## Tb927.9.4210 (fatty acyl CoA synthetase 3), Trypanosoma brucei [Tb927.9.4210:mRNA-p1]

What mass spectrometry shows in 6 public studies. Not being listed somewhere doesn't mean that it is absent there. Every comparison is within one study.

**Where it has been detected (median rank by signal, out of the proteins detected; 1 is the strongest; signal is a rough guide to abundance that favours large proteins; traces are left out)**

  bloodstream form | no. 200 of 3900 (1 study)
  cultured cells | no. 210 of 3700 (4 studies, 140 to 1500)

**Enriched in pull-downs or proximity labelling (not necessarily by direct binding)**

  anti-GFP pull-downs from cryomilled Trypanosoma brucei cells | TbVPS23 pull-down vs untagged control pull-down | quantified only in TbVPS23 bait (n=2)